**fmt, Methionyl-tRNA formyltransferase, Zymomonas mobilis [Q5NPC5]**

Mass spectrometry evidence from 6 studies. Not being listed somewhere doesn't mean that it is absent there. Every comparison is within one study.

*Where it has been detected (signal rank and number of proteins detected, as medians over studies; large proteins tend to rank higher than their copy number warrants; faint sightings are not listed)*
cultured cells: no. 720 of 1500 (6 studies, 620 to 840)

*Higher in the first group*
50% hydrolysate vs minimal medium, in Zymomonas mobilis ZM4 cultures grown anaerobically: 1.7× (n=3)
100% hydrolysate vs minimal medium, in Zymomonas mobilis ZM4 cultures grown anaerobically: 1.9× (n=3)